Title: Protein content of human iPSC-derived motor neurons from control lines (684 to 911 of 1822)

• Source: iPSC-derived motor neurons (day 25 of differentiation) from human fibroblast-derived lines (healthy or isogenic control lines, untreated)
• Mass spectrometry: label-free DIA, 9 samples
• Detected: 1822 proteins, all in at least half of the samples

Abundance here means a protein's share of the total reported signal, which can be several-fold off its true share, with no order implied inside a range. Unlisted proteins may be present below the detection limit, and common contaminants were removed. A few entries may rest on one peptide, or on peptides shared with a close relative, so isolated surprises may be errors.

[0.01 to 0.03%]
• AASDHPPT L-aminoadipate-semialdehyde dehydrogenase-phosphopantetheinyl transferase [Q9NRN7]
• ACADM Acyl-Coenzyme A dehydrogenase, C-4 to C-12 straight chain, isoform CRA_a [Q5T4U5]
• ACAT1 Acetyl-CoA acetyltransferase, mitochondrial [A0A5F9ZHJ7]
• ACTN1 Alpha-actinin-1 [P12814]
• ACTR2 Actin-related protein 2 [P61160]
• AHSA1 Activator of 90 kDa heat shock protein ATPase homolog 1 [O95433]
• AIFM1 Apoptosis-inducing factor 1, mitochondrial [O95831]
• AIMP1 Aminoacyl tRNA synthase complex-interacting multifunctional protein 1 [Q12904]
• AK3 GTP:AMP phosphotransferase AK3, mitochondrial [Q9UIJ7]
• ANXA1 Annexin A1 [P04083]
• AP2B1 AP-2 complex subunit beta [P63010]
• ARCN1 Coatomer subunit delta [P48444]
• ARPC2 Actin-related protein 2/3 complex subunit 2 [O15144]
• ARPC3 Actin-related protein 2/3 complex subunit 3 [O15145]
• ARPC4 Actin-related protein 2/3 complex subunit 4 [P59998]
• ATP1B1 Sodium/potassium-transporting ATPase subunit beta-1 [P05026]
• ATP6V1F V-type proton ATPase subunit F [Q16864]
• ATP6V1G1 V-type proton ATPase subunit G 1 [O75348]
• ATXN2L Ataxin-2-like protein [Q8WWM7]
• BCAT1 Branched-chain-amino-acid aminotransferase, cytosolic [P54687]
• BLMH Bleomycin hydrolase [Q13867]
• BOLA2 BolA-like protein 2 [Q9H3K6]
• BTF3 Transcription factor BTF3 [P20290]
• CAPZA2 F-actin-capping protein subunit alpha-2 [P47755]
• CDC5L Cell division cycle 5-like protein [Q99459]
• CFL2 Cofilin-2 [Q9Y281]
• CHCHD3 MICOS complex subunit [C9JRZ6]
• CHD4 Chromodomain-helicase-DNA-binding protein 4 [A0A2U3TZM0]
• CLTB Clathrin light chain B [P09497]
• CNN2 Calponin [B4DDF4]
• COPA Coatomer subunit alpha [P53621]
• COPB2 Coatomer subunit beta' [P35606]
• COPS2 COP9 signalosome complex subunit 2 [P61201]
• COPS4 COP9 signalosome complex subunit 4 [Q9BT78]
• COPZ1 Coatomer subunit zeta-1 [P61923]
• COX5A Cytochrome c oxidase subunit 5A, mitochondrial [P20674]
• COX5B Cytochrome c oxidase subunit 5B, mitochondrial [P10606]
• CSDE1 Cold shock domain-containing protein E1 [O75534]
• CSNK2A1 Casein kinase II subunit alpha [E7EU96]
• CTPS1 CTP synthase 1 [P17812]
• CXADR Coxsackievirus and adenovirus receptor [P78310]
• CYC1 Cytochrome c1, heme protein, mitochondrial [P08574]
• DDB1 DNA damage-binding protein 1 [Q16531]
• DECR1 2,4-dienoyl-CoA reductase [(3E)-enoyl-CoA-producing], mitochondrial [Q16698]
• DIABLO Diablo IAP-binding mitochondrial protein [Q9NR28]
• DNAJA1 DnaJ homolog subfamily A member 1 [P31689]
• DYNC1LI2 Cytoplasmic dynein 1 light intermediate chain 2 [O43237]
• EDF1 Endothelial differentiation-related factor 1 [O60869]
• EIF1AX Eukaryotic translation initiation factor 1A, X-chromosomal [P47813]
• EIF3B Eukaryotic translation initiation factor 3 subunit B [P55884]
• EIF3G Eukaryotic translation initiation factor 3 subunit G [O75821]
• EIF3J Eukaryotic translation initiation factor 3 subunit J [O75822]
• EIF4A2 Eukaryotic initiation factor 4A-II [Q14240]
• EIF4E Eukaryotic translation initiation factor 4E [P06730]
• EMD Emerin [P50402]
• ETFA Electron transfer flavoprotein subunit alpha, mitochondrial [P13804]
• FAM98B Protein FAM98B [Q52LJ0]
• FEN1 Flap endonuclease 1 [P39748]
• FLNC Filamin-C [Q14315]
• FNBP1L Formin-binding protein 1-like [S4R347]
• GDAP1 Ganglioside-induced differentiation-associated protein 1 [Q8TB36]
• GLG1 Golgi apparatus protein 1 [Q92896]
• GLRX Glutaredoxin-1 [P35754]
• GMFB Glia maturation factor beta [P60983]
• HADH Hydroxyacyl-coenzyme A dehydrogenase, mitochondrial [Q16836]
• HADHB Trifunctional enzyme subunit beta, mitochondrial [P55084]
• HARS1 Histidine--tRNA ligase, cytoplasmic [P12081]
• HINT2 Adenosine 5'-monophosphoramidase HINT2 [Q9BX68]
• HNRNPH2 Heterogeneous nuclear ribonucleoprotein H2 [P55795]
• HSD17B12 Very-long-chain 3-oxoacyl-CoA reductase [Q53GQ0]
• HSD17B4 Peroxisomal multifunctional enzyme type 2 [P51659]
• HUWE1 E3 ubiquitin-protein ligase HUWE1 [Q7Z6Z7]
• IMPDH2 Inosine-5'-monophosphate dehydrogenase 2 [H0Y4R1]
• IST1 IST1 homolog [P53990]
• JPT2 Jupiter microtubule associated homolog 2 [Q9H910]
• LARS1 Leucine--tRNA ligase, cytoplasmic [Q9P2J5]
• LIN28A Protein lin-28 homolog A [Q9H9Z2]
• LONP1 Lon protease homolog, mitochondrial [K7EKE6]
• LSM3 U6 snRNA-associated Sm-like protein LSm3 [P62310]
• LSM6 U6 snRNA-associated Sm-like protein LSm6 [P62312]
• LYPLA2 Acyl-protein thioesterase 2 [O95372]
• MAPK1 Mitogen-activated protein kinase 1 [P28482]
• MAPT Microtubule-associated protein [I3L170]
• MAT2A S-adenosylmethionine synthase isoform type-2 [P31153]
• MTHFD1L Monofunctional C1-tetrahydrofolate synthase, mitochondrial [A0A087WVM4]
• NNT NAD(P) transhydrogenase, mitochondrial [Q13423]
• NOP56 Nucleolar protein 56 [O00567]
• NOP58 Nucleolar protein 58 [Q9Y2X3]
• NOVA1 RNA-binding protein Nova-1 [P51513]
• NUDT21 Cleavage and polyadenylation specificity factor subunit 5 [O43809]
• PABPC4 Polyadenylate-binding protein 4 [Q13310]
• PABPN1 Polyadenylate-binding protein 2 [Q86U42]
• PBDC1 Protein PBDC1 [Q9BVG4]
• PCNP PEST proteolytic signal-containing nuclear protein [Q8WW12]
• PDAP1 28 kDa heat- and acid-stable phosphoprotein [Q13442]
• PDHA1 Pyruvate dehydrogenase E1 component subunit alpha, somatic form, mitochondrial [P08559]
• PFDN1 Prefoldin subunit 1 [E5RGS4]
• PGRMC2 Membrane-associated progesterone receptor component 2 [O15173]
• PIN1 Peptidyl-prolyl cis-trans isomerase NIMA-interacting 1 [Q13526]
• PLPBP Pyridoxal phosphate homeostasis protein [O94903]
• PNN Pinin [Q9H307]
• PPA2 Inorganic pyrophosphatase 2, mitochondrial [Q9H2U2]
• PPP1CA Serine/threonine-protein phosphatase PP1-alpha catalytic subunit [P62136]
• PPT1 Palmitoyl-protein thioesterase 1 [A0A286YFF7]
• PREP Prolyl endopeptidase [P48147]
• PRKAR2A cAMP-dependent protein kinase type II-alpha regulatory subunit [P13861]
• PRKRA Interferon-inducible double-stranded RNA-dependent protein kinase activator A [O75569]
• PSMB2 Proteasome subunit beta type-2 [P49721]
• PSMB5 Proteasome subunit beta type-5 [P28074]
• PSMB6 Proteasome subunit beta type-6 [P28072]
• PSMD8 26S proteasome non-ATPase regulatory subunit 8 [P48556]
• PTBP1 Polypyrimidine tract binding protein 1, isoform CRA_b [A6NLN1]
• PTPN1 Tyrosine-protein phosphatase non-receptor type 1 [P18031]
• PYCR1 Pyrroline-5-carboxylate reductase 1, mitochondrial [P32322]
• QDPR Dihydropteridine reductase [P09417]
• QPRT Nicotinate-nucleotide pyrophosphorylase [carboxylating] [Q15274]
• RALY RNA-binding protein Raly [Q5QPL9]
• RAP1GDS1 Rap1 GTPase-GDP dissociation stimulator 1 [P52306]
• RARS1 Arginine--tRNA ligase, cytoplasmic [P54136]
• RCC2 Protein RCC2 [Q9P258]
• RO60 RNA-binding protein RO60 [P10155]
• RPL14 Large ribosomal subunit protein eL14 [P50914]
• RPL19 Large ribosomal subunit protein eL19 [P84098]
• RPL21 Large ribosomal subunit protein eL21 [P46778]
• RPL26 Large ribosomal subunit protein uL24 [P61254]
• RPL29 60S ribosomal protein L29 [A0A3B3ITT5]
• RPL31 Large ribosomal subunit protein eL31 [P62899]
• RPL35 Large ribosomal subunit protein uL29 [P42766]
• RPRD1B Regulation of nuclear pre-mRNA domain-containing protein 1B [Q9NQG5]
• RPS26 Small ribosomal subunit protein eS26 [P62854]
• RPS27 Small ribosomal subunit protein eS27 [P42677]
• RPS29 Small ribosomal subunit protein uS14 [P62273]
• RTN1 Reticulon-1 [Q16799]
• SAP18 Histone deacetylase complex subunit SAP18 [O00422]
• SCARB2 Lysosome membrane protein 2 [A0A1W2PQR6]
• SCP2 Sterol carrier protein 2 [P22307]
• SDHA Succinate dehydrogenase [ubiquinone] flavoprotein subunit, mitochondrial [P31040]
• SEC31A Protein transport protein Sec31A [D6REX3]
• SLC25A13 Electrogenic aspartate/glutamate antiporter SLC25A13, mitochondrial [Q9UJS0]
• SLIRP SRA stem-loop-interacting RNA-binding protein, mitochondrial [G3V2S9]
• SMARCA4 SWI/SNF-related matrix-associated actin-dependent regulator of chromatin subfamily A member 4 [P51532]
• SMARCC2 SWI/SNF complex subunit SMARCC2 [Q8TAQ2]
• SMC1A Structural maintenance of chromosomes protein 1A [Q14683]
• SNRPD1 Small nuclear ribonucleoprotein Sm D1 [P62314]
• SRI Sorcin [P30626]
• SRRM2 Serine/arginine repetitive matrix protein 2 [Q9UQ35]
• SUGT1 Protein SGT1 homolog [Q9Y2Z0]
• TAF15 TATA-binding protein-associated factor 2N [Q92804]
• TAGLN2 Transgelin-2 [P37802]
• TERF2IP Telomeric repeat-binding factor 2-interacting protein 1 [Q9NYB0]
• TMX1 Thioredoxin-related transmembrane protein 1 [Q9H3N1]
• UBAP2L Ubiquitin-associated protein 2-like [Q14157]
• UBE2V1 Ubiquitin-conjugating enzyme E2 variant 1 [Q13404]
• UBQLN1 Ubiquilin-1 [Q9UMX0]
• UBTF Nucleolar transcription factor 1 [E9PKP7]
• UGDH UDP-glucose 6-dehydrogenase [O60701]
• UNC80 Protein unc-80 homolog [Q8N2C7]
• USP7 Ubiquitin carboxyl-terminal hydrolase 7 [Q93009]
• VBP1 Prefoldin subunit 3 [P61758]
• ZNF428 Zinc finger protein 428 [Q96B54]
• ZNF512 Zinc finger protein 512 [Q96ME7]

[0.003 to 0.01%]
• ALDH18A1 Delta-1-pyrroline-5-carboxylate synthase [P54886]
• AP1B1 AP-1 complex subunit beta-1 [Q10567]
• ARPC1A Actin-related protein 2/3 complex subunit 1A [Q92747]
• ARPC5 Actin-related protein 2/3 complex subunit 5 [O15511]
• ATP6V1H V-type proton ATPase subunit H [Q9UI12]
• BUB3 Mitotic checkpoint protein BUB3 [O43684]
• BZW2 eIF5-mimic protein 1 [Q9Y6E2]
• CDH2 Cadherin-2 [P19022]
• CDV3 Protein CDV3 homolog [Q9UKY7]
• CISD2 CDGSH iron-sulfur domain-containing protein 2 [Q8N5K1]
• COPB1 Coatomer subunit beta [P53618]
• COPG1 Coatomer subunit gamma-1 [Q9Y678]
• CPSF6 Cleavage and polyadenylation-specificity factor subunit 6 [F8WJN3]
• CRKL Crk-like protein [P46109]
• CSTB Cystatin-B [P04080]
• CZIB CXXC motif containing zinc binding protein [Q9NWV4]
• DLGAP4 Disks large-associated protein 4 [Q9Y2H0]
• DNAJA2 DnaJ homolog subfamily A member 2 [O60884]
• DNAJB11 DnaJ homolog subfamily B member 11 [Q9UBS4]
• EIF3I Eukaryotic translation initiation factor 3 subunit I [Q13347]
• ELAVL3 ELAV-like protein 3 [Q14576]
• ELOC Elongin-C [Q15369]
• ENAH Protein enabled homolog [A0A0U1RRM6]
• FAU Ubiquitin-like FUBI-ribosomal protein eS30 fusion protein [P62861]
• FTL Ferritin light chain [P02792]
• FXR1 RNA-binding protein FXR1 [P51114]
• GART Trifunctional purine biosynthetic protein adenosine-3 [P22102]
• GNG2 Guanine nucleotide-binding protein G(I)/G(S)/G(O) subunit gamma-2 [P59768]
• GPX1 Glutathione peroxidase [A0A087WUQ6]
• GSPT1 Eukaryotic peptide chain release factor GTP-binding subunit ERF3A [P15170]
• HDAC2 Histone deacetylase 2 [Q92769]
• HDGFL2 Hepatoma-derived growth factor-related protein 2 [Q7Z4V5]
• IPO7 Importin-7 [O95373]
• LAMP2 Lysosome-associated membrane glycoprotein 2 [P13473]
• LAMTOR1 Ragulator complex protein LAMTOR1 [Q6IAA8]
• MANF Mesencephalic astrocyte-derived neurotrophic factor [P55145]
• MLLT11 Protein AF1q [Q13015]
• MPST 3-mercaptopyruvate sulfurtransferase [P25325]
• MT1X Metallothionein-1X [P80297]
• MTCH2 Mitochondrial carrier homolog 2 [Q9Y6C9]
• NDUFA5 NADH dehydrogenase [ubiquinone] 1 alpha subcomplex subunit 5 [Q16718]
• OGA Protein O-GlcNAcase [O60502]
• PRKAR2B cAMP-dependent protein kinase type II-beta regulatory subunit [P31323]
• PRPF40A Pre-mRNA-processing factor 40 homolog A [O75400]
• PSMA4 Proteasome subunit alpha type-4 [P25789]
• RAB6B Ras-related protein Rab-6B [Q9NRW1]
• RBM39 RNA-binding protein 39 [Q14498]
• RPS23 Small ribosomal subunit protein uS12 [P62266]
• SAR1A Small COPII coat GTPase SAR1A [Q9NR31]
• SART3 Spliceosome associated factor 3, U4/U6 recycling protein [Q15020]
• SF3B5 Splicing factor 3B subunit 5 [Q9BWJ5]
• SLC25A4 ADP/ATP translocase 1 [P12235]
• SMAP Small acidic protein [O00193]
• SMARCA5 SWI/SNF-related matrix-associated actin-dependent regulator of chromatin subfamily A member 5 [O60264]
• SNRPB2 U2 small nuclear ribonucleoprotein B'' [P08579]
• SNRPE Small nuclear ribonucleoprotein E [P62304]
• SUCLA2 Succinate--CoA ligase [A0A2R8Y6Y7]
• SUCLG1 Succinate--CoA ligase [ADP/GDP-forming] subunit alpha, mitochondrial [P53597]
• SUGP2 SURP and G-patch domain-containing protein 2 [Q8IX01]
• TCERG1 Transcription elongation regulator 1 [O14776]
• TCOF1 Treacle protein [Q13428]
• TFG Protein TFG [Q92734]
• TPD52L2 Tumor protein D54 [O43399]
• TUBA1C Tubulin alpha-1C chain [Q9BQE3]
• TXNDC12 Thioredoxin domain-containing protein 12 [O95881]
• UBQLN2 Ubiquilin-2 [Q9UHD9]
• ZRANB2 Zinc finger Ran-binding domain-containing protein 2 [O95218]